Proximity partners of TLE3 in human U2OS cells by BioID

TLE3 is a Groucho-family transcriptional corepressor that carries WD40 repeats. It was examined as a possible substrate-recognition adaptor (DCAF) of the CUL4–DDB1 ubiquitin ligase. U2OS osteosarcoma cells inducibly expressed either BirA*-tagged TLE3 or BirA* alone. The biotin ligase tags proteins within a few nanometres of the bait, and these proteins were then pulled down with streptavidin.

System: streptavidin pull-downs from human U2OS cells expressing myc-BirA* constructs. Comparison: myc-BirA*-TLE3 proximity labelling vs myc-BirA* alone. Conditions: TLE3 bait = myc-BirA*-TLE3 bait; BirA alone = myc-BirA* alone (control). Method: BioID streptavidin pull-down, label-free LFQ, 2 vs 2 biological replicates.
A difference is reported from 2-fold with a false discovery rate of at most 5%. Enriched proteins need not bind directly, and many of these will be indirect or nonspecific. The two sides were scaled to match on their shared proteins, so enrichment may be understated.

Of 591 proteins tested, 206 were enriched.

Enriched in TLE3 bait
Gene	Accession	Description	Fold change	Replicates agreeing	q
NCOR2	C9JE98	Nuclear receptor corepressor 2	270-fold	2/2	0.0001
BCL9	O00512	B-cell CLL/lymphoma 9 protein	120-fold	2/2	0.0002
GSE1	Q14687	Genetic suppressor element 1	94-fold	2/2	0.0003
KNL1	Q8NG31	Outer kinetochore KNL1 complex subunit KNL1	92-fold	2/2	0.0002
ZNF609	O15014	Zinc finger protein 609	60-fold	2/2	0.0002
ARID1B	Q8NFD5	AT-rich interactive domain-containing protein 1B	56-fold	2/2	0.0002
ARID1A	O14497	AT-rich interactive domain-containing protein 1A	56-fold	2/2	0.0002
NCOR1	O75376	Nuclear receptor corepressor 1	55-fold	2/2	0.0002
QSER1	A0A3B3IRW6	Glutamine and serine rich 1	35-fold	2/2	0.0002
ZNF281	Q9Y2X9	Zinc finger protein 281	29-fold	2/2	0.0006
MIDEAS	Q6PJG2	Mitotic deacetylase-associated SANT domain protein	22-fold	2/2	0.0003
SMARCA4	P51532	SWI/SNF-related matrix-associated actin-dependent regulator of chromatin subfamily A member 4	20-fold	2/2	0.0003
EYA3	Q99504	Protein phosphatase EYA3	20-fold	2/2	0.002
HIVEP1	P15822	Zinc finger protein 40	18-fold	2/2	0.0005
QRICH1	Q2TAL8	Transcriptional regulator QRICH1	16-fold	2/2	0.0006
SCAF8	Q9UPN6	SR-related and CTD-associated factor 8	16-fold	2/2	0.0003
TCF20	Q9UGU0	Transcription factor 20	16-fold	2/2	0.0006
CPSF7	Q8N684	Cleavage and polyadenylation specificity factor subunit 7	16-fold	2/2	0.006
GPATCH8	Q9UKJ3	G patch domain-containing protein 8	13-fold	2/2	0.0005
JUN	P05412	Transcription factor Jun	12-fold	2/2	0.0003
CCAR1	Q8IX12	Cell division cycle and apoptosis regulator protein 1	12-fold	2/2	0.003
NCOA2	Q15596	Nuclear receptor coactivator 2	11-fold	2/2	0.0003
SON	P18583	Protein SON	11-fold	2/2	0.0006
SIX4	Q9UIU6	Homeobox protein SIX4	8.9-fold	2/2	0.0007
HNRNPF	P52597	Heterogeneous nuclear ribonucleoprotein F	7.9-fold	2/2	0.0003
RBM12	Q9NTZ6	RNA-binding protein 12	7.5-fold	2/2	0.0003
MASTL	Q96GX5	Serine/threonine-protein kinase greatwall	7.4-fold	2/2	0.0005
EMSY	Q7Z589	BRCA2-interacting transcriptional repressor EMSY	7.4-fold	2/2	0.0005
KMT2A	Q03164	Histone-lysine N-methyltransferase 2A	6.9-fold	2/2	0.0007
YAP1	P46937	Transcriptional coactivator YAP1	6.8-fold	2/2	0.0003
SAP130	Q9H0E3	Histone deacetylase complex subunit SAP130	6.8-fold	2/2	0.001
INTS4	Q96HW7	Integrator complex subunit 4	6.5-fold	2/2	0.004
HIVEP2	P31629	Transcription factor HIVEP2	6.5-fold	2/2	0.004
PRPF40A	O75400	Pre-mRNA-processing factor 40 homolog A	6.3-fold	2/2	0.0004
PRCC	Q92733	Proline-rich protein PRCC	6.3-fold	2/2	0.0005
UBC	P0CG48	Polyubiquitin-C	6.2-fold	2/2	0.03
ZBTB21	Q9ULJ3	Zinc finger and BTB domain-containing protein 21	6-fold	2/2	0.003
MEF2D	Q14814	Myocyte-specific enhancer factor 2D	5.8-fold	2/2	0.0003
ZNF318	Q5VUA4	Zinc finger protein 318	5.7-fold	2/2	0.002
AASDH	Q4L235	Beta-alanine-activating enzyme	5.6-fold	2/2	0.01
NCOA6	Q14686	Nuclear receptor coactivator 6	5.4-fold	2/2	0.005
CDK12	Q9NYV4	Cyclin-dependent kinase 12	5.4-fold	2/2	0.0009
EP400	Q96L91	E1A-binding protein p400	5.4-fold	2/2	0.006
HNRNPUL1	Q9BUJ2	Heterogeneous nuclear ribonucleoprotein U-like protein 1	5.2-fold	2/2	0.002
CCNK	O75909	Cyclin-K	4.9-fold	2/2	0.0004
CPSF6	Q16630	Cleavage and polyadenylation specificity factor subunit 6	4.6-fold	2/2	0.002
TFIP11	Q9UBB9	Tuftelin-interacting protein 11	4.5-fold	2/2	0.0007
YEATS2	Q9ULM3	YEATS domain-containing protein 2	4.5-fold	2/2	0.01
TXNL1	O43396	Thioredoxin-like protein 1	4.1-fold	2/2	0.001
RFX1	P22670	MHC class II regulatory factor RFX1	4.1-fold	2/2	0.001
CIC	I3L2J0	Protein capicua homolog	4-fold	2/2	0.0008
POU2F1/POU2F2/POU2F3	P14859	POU domain, class 2, transcription factor 1	3.9-fold	2/2	0.003
SMARCE1	Q969G3	SWI/SNF-related matrix-associated actin-dependent regulator of chromatin subfamily E member 1	3.9-fold	2/2	0.002
HNRNPM	P52272	Heterogeneous nuclear ribonucleoprotein M	3.8-fold	2/2	0.0009
RNF113A	O15541	E3 ubiquitin-protein ligase RNF113A	3.8-fold	2/2	0.003
RAVER1	Q8IY67	Ribonucleoprotein PTB-binding 1	3.5-fold	2/2	0.03
SF1	Q15637	Splicing factor 1	3.5-fold	2/2	0.02
CHD7	Q9P2D1	Chromodomain-helicase-DNA-binding protein 7	3.4-fold	2/2	0.003
SLU7	O95391	Pre-mRNA-splicing factor SLU7	3.4-fold	2/2	0.02
NACC1	Q96RE7	Nucleus accumbens-associated protein 1	3.4-fold	2/2	0.003
CCT2	P78371	T-complex protein 1 subunit beta	3.4-fold	2/2	0.003
GATAD2B	Q8WXI9	Transcriptional repressor p66-beta	3.4-fold	2/2	0.002
FUBP1	Q96AE4	Far upstream element-binding protein 1	3.3-fold	2/2	0.001
ZNF384	Q8TF68	Zinc finger protein 384	3.3-fold	2/2	0.004
BRIP1	Q9BX63	Fanconi anemia group J protein	3.2-fold	2/2	0.002
CCNT1	O60563	Cyclin-T1	3.1-fold	2/2	0.002
JMJD1C	Q15652	Probable JmjC domain-containing histone demethylation protein 2C	3.1-fold	2/2	0.001
LIN54	Q6MZP7	Protein lin-54 homolog	3-fold	2/2	0.006
ZNF516	Q92618	Zinc finger protein 516	3-fold	2/2	0.005
RPRD2	Q5VT52	Regulation of nuclear pre-mRNA domain-containing protein 2	3-fold	2/2	0.003
TOX4	O94842	TOX high mobility group box family member 4	2.9-fold	2/2	0.002
ZNF148	Q9UQR1	Zinc finger protein 148	2.9-fold	2/2	0.009
SMARCC1	Q92922	SWI/SNF complex subunit SMARCC1	2.9-fold	2/2	0.005
FUS	P35637	RNA-binding protein FUS	2.9-fold	2/2	0.02
CHERP	Q8IWX8	Calcium homeostasis endoplasmic reticulum protein	2.9-fold	2/2	0.007
ZBTB33	Q86T24	Transcriptional regulator Kaiso	2.9-fold	2/2	0.003
CEBPB	P17676	CCAAT/enhancer-binding protein beta	2.8-fold	2/2	0.006
XAB2	Q9HCS7	Pre-mRNA-splicing factor SYF1	2.8-fold	2/2	0.002
ZC3H18	Q86VM9	Zinc finger CCCH domain-containing protein 18	2.8-fold	2/2	0.01
XRN2	Q9H0D6	5'-3' exoribonuclease 2	2.7-fold	2/2	0.003
NR2C1	P13056	Nuclear receptor subfamily 2 group C member 1	2.7-fold	2/2	0.02
FOXK2	Q01167	Forkhead box protein K2	2.6-fold	2/2	0.02
HSPA1A/HSPA1B	P0DMV8	Heat shock 70 kDa protein 1A	2.6-fold	2/2	0.003
CRNKL1	Q9BZJ0	Crooked neck-like protein 1	2.6-fold	2/2	0.006
DHX15	O43143	ATP-dependent RNA helicase DHX15	2.6-fold	2/2	0.003
PARP4	Q9UKK3	Protein mono-ADP-ribosyltransferase PARP4	2.5-fold	2/2	0.01
CRK	P46108	Adapter molecule crk	2.5-fold	2/2	0.003
AGFG1	P52594	Arf-GAP domain and FG repeat-containing protein 1	2.5-fold	2/2	0.002
CSTF2	P33240	Cleavage stimulation factor subunit 2	2.5-fold	2/2	0.002
PCF11	O94913	Pre-mRNA cleavage complex 2 protein Pcf11	2.4-fold	2/2	0.01
HEXIM1	O94992	Protein HEXIM1	2.4-fold	2/2	0.008
SUGP1	Q8IWZ8	SURP and G-patch domain-containing protein 1	2.4-fold	2/2	0.008
POLR2A	P24928	DNA-directed RNA polymerase II subunit RPB1	2.3-fold	2/2	0.02
WDR33	Q9C0J8	pre-mRNA 3' end processing protein WDR33	2.3-fold	2/2	0.005
PRRC2B	Q5JSZ5	Protein PRRC2B	2.3-fold	2/2	0.03
RPA1	P27694	Replication protein A 70 kDa DNA-binding subunit	2.3-fold	2/2	0.004
FIP1L1	Q6UN15	Pre-mRNA 3'-end-processing factor FIP1	2.2-fold	2/2	0.01
RBM27	Q9P2N5	RNA-binding protein 27	2.2-fold	2/2	0.009
DVL2	O14641	Segment polarity protein dishevelled homolog DVL-2	2.2-fold	2/2	0.009
KDM3B	Q7LBC6	Lysine-specific demethylase 3B	2.2-fold	2/2	0.03
TARDBP	Q13148	TAR DNA-binding protein 43	2.2-fold	2/2	0.005
XIAP	P98170	E3 ubiquitin-protein ligase XIAP	2.2-fold	2/2	0.02
POGZ	Q7Z3K3	Pogo transposable element with ZNF domain	2.2-fold	2/2	0.03
RBM10	P98175	RNA-binding protein 10	2.2-fold	2/2	0.003
ELF2	Q15723	ETS-related transcription factor Elf-2	2.2-fold	2/2	0.02
YLPM1	P49750	YLP motif-containing protein 1	2.1-fold	2/2	0.04
RAN	P62826	GTP-binding nuclear protein Ran	2.1-fold	2/2	0.04
DVL3	Q92997	Segment polarity protein dishevelled homolog DVL-3	2.1-fold	2/2	0.03
CCAR2	Q8N163	Cell cycle and apoptosis regulator protein 2	2.1-fold	2/2	0.007
FOXK1	P85037	Forkhead box protein K1	2-fold	2/2	0.01
BRD4	O60885	Bromodomain-containing protein 4	2-fold	2/2	0.006
C1orf52	Q8N6N3	UPF0690 protein C1orf52	2-fold	2/2	0.01
JUNB	P17275	Transcription factor JunB	2-fold	2/2	0.005
NSFL1C	Q9UNZ2	NSFL1 cofactor p47	2-fold	2/2	0.005
STEEP1	Q9H5V9	STING ER exit protein	2-fold	2/2	0.01
ZC3H14	Q6PJT7	Zinc finger CCCH domain-containing protein 14	2-fold	2/2	0.02

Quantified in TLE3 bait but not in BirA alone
Symbol	Protein id	Description	Replicates detected
TLE3	Q04726	Transducin-like enhancer protein 3	2/2
TLE3	F5H7D6		2/2
TLE5	Q08117	TLE family member 5	2/2
AUTS2	Q8WXX7	Autism susceptibility gene 2 protein	2/2
NFIC	P08651	Nuclear factor 1 C-type	2/2
ZNF608	Q9ULD9	Zinc finger protein 608	2/2
RUNX1	Q01196	Runt-related transcription factor 1	2/2
RERE	Q9P2R6	Arginine-glutamic acid dipeptide repeats protein	2/2
HNRNPH1	P31943	Heterogeneous nuclear ribonucleoprotein H	2/2
NFIB	O00712	Nuclear factor 1 B-type	2/2
FBRS	Q9HAH7	Probable fibrosin-1	2/2
TLE1/TLE4	Q04724	Transducin-like enhancer protein 1	2/2
JUND	P17535	Transcription factor JunD	2/2
FBRSL1	Q9HCM7	Fibrosin-1-like protein	2/2
ATXN1L	P0C7T5	Ataxin-1-like	2/2
RBM11	P57052	Splicing regulator RBM11	2/2
AHDC1	Q5TGY3	Transcription factor Gibbin	2/2
ANKRD40	Q6AI12	Ankyrin repeat domain-containing protein 40	2/2
PREX1	Q8TCU6	Phosphatidylinositol 3,4,5-trisphosphate-dependent Rac exchanger 1 protein	2/2
AKAP8	O43823	A-kinase anchor protein 8	2/2
FIGN	Q5HY92	Fidgetin	2/2
TCF12	Q99081	Transcription factor 12	2/2
ANK3	Q12955	Ankyrin-3	2/2
PAXBP1	Q9Y5B6	PAX3- and PAX7-binding protein 1	2/2
ZMIZ1	Q9ULJ6	Zinc finger MIZ domain-containing protein 1	2/2
PRR12	Q9ULL5	Proline-rich protein 12	2/2
NCOA1	Q15788	Nuclear receptor coactivator 1	2/2
ZNF703	Q9H7S9	Zinc finger protein 703	2/2
RAD54L2	Q9Y4B4	Helicase ARIP4	2/2
C15orf39	Q6ZRI6	Uncharacterized protein C15orf39	2/2
HNRNPH2	P55795	Heterogeneous nuclear ribonucleoprotein H2	2/2
TCF7L2	Q9NQB0	Transcription factor 7-like 2	2/2
BCL11B	Q9C0K0	B-cell lymphoma/leukemia 11B	2/2
BCOR	Q6W2J9	BCL-6 corepressor	2/2
HDAC7	Q8WUI4	Histone deacetylase 7	2/2
POM121	Q96HA1	Nuclear envelope pore membrane protein POM 121	2/2
RBM14	Q96PK6	RNA-binding protein 14	2/2
ZFHX3	Q15911	Zinc finger homeobox protein 3	2/2
VEZF1	Q14119	Vascular endothelial zinc finger 1	2/2
AKAP8L	Q9ULX6	A-kinase anchor protein 8-like	2/2
BCORL1	A0A075B6Q3		2/2
PROSER1	Q86XN7	Proline and serine-rich protein 1	2/2
EGR1	P18146	Early growth response protein 1	2/2
SMG7	Q92540	Nonsense-mediated mRNA decay factor SMG7	2/2
LDB1	Q86U70	LIM domain-binding protein 1	2/2
TRPS1	Q9UHF7	Zinc finger transcription factor Trps1	2/2
ATXN1	P54253	Ataxin-1	2/2
DOT1L	Q8TEK3	Histone-lysine N-methyltransferase, H3 lysine-79 specific	2/2
KHDC4	Q7Z7F0	KH homology domain-containing protein 4	2/2
NR0B1	P51843	Nuclear receptor subfamily 0 group B member 1	2/2
CD2BP2	O95400	CD2 antigen cytoplasmic tail-binding protein 2	2/2
ZMIZ2	Q8NF64	Zinc finger MIZ domain-containing protein 2	2/2
SAGE1	Q9NXZ1	Sarcoma antigen 1	2/2
PYGO2	Q9BRQ0	Pygopus homolog 2	2/2
NCOA3	Q9Y6Q9	Nuclear receptor coactivator 3	2/2
CRTC2	Q53ET0	CREB-regulated transcription coactivator 2	2/2
EP300	Q09472	Histone acetyltransferase p300	2/2
ZBTB4	Q9P1Z0	Zinc finger and BTB domain-containing protein 4	2/2
SRRM2	Q9UQ35	Serine/arginine repetitive matrix protein 2	2/2
KMT2D	O14686	Histone-lysine N-methyltransferase 2D	2/2
ZNF217	O75362	Zinc finger protein 217	2/2
TRERF1	Q96PN7	Transcriptional-regulating factor 1	2/2
TEAD1	P28347	Transcriptional enhancer factor TEF-1	2/2
PRPF40B	Q6NWY9	Pre-mRNA-processing factor 40 homolog B	2/2
RNF216	Q9NWF9	E3 ubiquitin-protein ligase RNF216	2/2
CTBP2	P56545	C-terminal-binding protein 2	2/2
MBNL1/MBNL2	Q9NR56	Muscleblind-like protein 1	2/2
PHC3	Q8NDX5	Polyhomeotic-like protein 3	2/2
TET2	Q6N021	Methylcytosine dioxygenase TET2	2/2
NKX2-5	P52952	Homeobox protein Nkx-2.5	2/2
RBM39	Q14498	RNA-binding protein 39	2/2
FOSL1	P15407	Fos-related antigen 1	2/2
ETS1	P14921	Protein C-ets-1	2/2
ETV6	P41212	Transcription factor ETV6	2/2
RAVER2	Q9HCJ3	Ribonucleoprotein PTB-binding 2	2/2
NFIX	Q14938	Nuclear factor 1 X-type	2/2
C9orf78	Q9NZ63	Splicing factor C9orf78	2/2
HDAC1	Q13547	Histone deacetylase 1	2/2
CREBBP	Q92793	CREB-binding protein	2/2
ZNF280C	Q8ND82	Zinc finger protein 280C	2/2
WDCP	Q9H6R7	WD repeat and coiled-coil-containing protein	2/2
HELZ	P42694	Probable helicase with zinc finger domain	2/2
ZNF362	Q5T0B9	Zinc finger protein 362	2/2
FAM83H	Q6ZRV2	Protein FAM83H	2/2
PIAS1/PIAS2	O75925	E3 SUMO-protein ligase PIAS1	2/2
INTS10	Q9NVR2	Integrator complex subunit 10	2/2
TLK2	Q86UE8	Serine/threonine-protein kinase tousled-like 2	2/2
GLI2	P10070	Zinc finger protein GLI2	2/2
RBBP8	Q99708	DNA endonuclease RBBP8	2/2
CBLL1	Q75N03	E3 ubiquitin-protein ligase Hakai	2/2

Nuclear corepressor and chromatin machinery dominates the enriched set, including NCOR1, NCOR2, ARID1A, ARID1B, SMARCA4 and RERE. Transcription factors such as RUNX1, NFIB, NFIC, JUN and JUND are also prominent. Other TLE family members, TLE1/TLE4 and TLE5, appear only with the TLE3 bait, in line with Groucho proteins assembling into mixed oligomers. Enrichment reflects proximity to the tagged bait, not necessarily direct binding.